Title: prpf-4, Serine/threonine-protein kinase PRP4 homolog, Caenorhabditis elegans

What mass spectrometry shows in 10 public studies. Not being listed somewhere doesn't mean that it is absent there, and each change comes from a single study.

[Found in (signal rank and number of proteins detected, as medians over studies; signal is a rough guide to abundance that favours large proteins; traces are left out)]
whole organism; rank 2700 of 5100 (3 studies, 2500 to 3600)
whole body; rank 3000 of 5100 (2 studies, 2900 to 3200)
young adult; rank 3000 of 5200 (2 studies, 2600 to 3500)
whole animal; rank 3400 of 5500 (2 studies, 2800 to 3900)

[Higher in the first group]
day 6 vs day 0, wild type, in insoluble protein aggregates from Caenorhabditis elegans: 1.6-fold (n=3)
ufd-3 mutant vs wild type, in whole Caenorhabditis elegans worms: 3.1-fold (n=3)

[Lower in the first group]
vhl-1(ok161) mutant vs wild type, in young adult Caenorhabditis elegans worms: 2.2-fold (n=3)